## Plasmodium falciparum ADA Adenosine deaminase [Q8IJA9]

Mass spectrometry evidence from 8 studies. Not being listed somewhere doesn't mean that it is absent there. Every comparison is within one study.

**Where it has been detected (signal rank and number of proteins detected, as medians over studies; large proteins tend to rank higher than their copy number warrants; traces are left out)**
stage V gametocytes	#79 of 2300 (1 study)
cultured cells	#100 of 3500 (3 studies, 70 to 110)
asexual blood stage (Plasmodium falciparum with Homo sapiens)	#130 of 5900 (1 study)
ookinetes	#66 of 1400 (1 study)
gametocytes	#570 of 3300 (2 studies, 95 to 1000)

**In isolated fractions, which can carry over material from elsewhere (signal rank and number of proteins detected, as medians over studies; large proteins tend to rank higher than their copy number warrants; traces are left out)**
gametocytes, 35-45% sucrose fraction	#480 of 1700 (1 study)